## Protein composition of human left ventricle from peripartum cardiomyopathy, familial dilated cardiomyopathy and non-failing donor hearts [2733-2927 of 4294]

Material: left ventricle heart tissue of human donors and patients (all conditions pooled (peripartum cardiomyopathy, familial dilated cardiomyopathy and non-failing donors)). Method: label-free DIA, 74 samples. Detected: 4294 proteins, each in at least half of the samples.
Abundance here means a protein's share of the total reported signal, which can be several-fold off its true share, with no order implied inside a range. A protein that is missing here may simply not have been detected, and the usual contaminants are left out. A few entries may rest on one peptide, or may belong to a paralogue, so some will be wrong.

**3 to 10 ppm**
AAK1; ACOX3; ACSL4; ACTN3; ACYP1; ADCY5; AFDN; AIF1; AKAP13; ALDH18A1; AMN; ANG; AP1B1; APIP.
ARHGAP17; ARVCF; ASL; ATL3; BABAM2; BAX; BAZ1B; BDH2; BOLA1; BRK1; C19orf25; C8G; CASP1; CBX3.
CCDC43; CDK5RAP3; CDKN2C; CELF2; CHID1; CHMP1A; CHMP6; CLASP2/CLASP1; CNTN4; COMMD3; COMMD8; COPE; COPZ1; CREG1.
CSK; CTSF; CYSTM1; DIAPH1; DNM3; DYNLT1; ECM1; EIF1AX; EIF2B1; EMC4; EMILIN3; ENDOD1; EPN2; ERC1.
EXOC6B; FAM120A; FAM98B; FAT2; FCGRT; FKBP7; G6PD; GCA; GFUS; GGPS1; GMFG/GMFB; GMPPA; GORASP2; GPAT3.
GPHN; GSK3B; GSPT1/GSPT2; H6PD; HLA-DPA1; HPR; HSPA12B; ICAM1; IGBP1; IGHV3-30/IGHV3-30-5; IGLV2-11; ITGA1; KANK3; KDSR.
KIAA1217; KLKB1; KYAT3; LANCL2; LARS2; LGMN; LHPP; LRRC40; LSS; LTBP1; LTN1; LYRM2; MAPKAPK3; MARCHF5.
MCAT; MFF; MGST2; MLF2; MPDU1; MRPL24; MRPL27; MRPL38; MRPL42; MRPS14; MRPS26; MTUS2; NARS2; NCSTN.
NSDHL; NUDCD2; NUP43; OBSL1; OSGEP; PAFAH1B3; PARS2; PDCD4; PDE12; PDLIM4; PHGDH; PHKA1; PIGBOS1; PIR.
PLBD2; POLDIP2; POLR2M; PPM1F; PPP1R14A; PPP2R2D; PPP3R1; PRCP; PRPS1; PUF60; RAB3A; RABEP1; RABL6; RASIP1.
RBM14; RBM39; RECQL; RER1; RHOG; ROCK2; RPL36A/RPL36AL; RPL36AL; RPL38; RPL3L; RTL8C/RTL8A; SAFB2/SAFB; SCPEP1; SELENOP.
SF1; SFXN4; SH3GL2; SLC2A1; SLC3A2; SPARC; SPCS2; SRRT; STK24; STK38L; STRN3; STX4; STX8; SUMO2.
SYNGR2; TBC1D4; TBCD; TCEAL3; THEM6; THTPA; TIAL1; TMED5; TMEM120A; TMEM263; TMX1; TPD52; TPMT; TRIM25.
TRIP10; TRNT1; TTC38; TXNDC15; TXNDC9; UBAC1; UBE2A; UPF1; USP15; UTRN; VPS13A; VPS36; ZMPSTE24.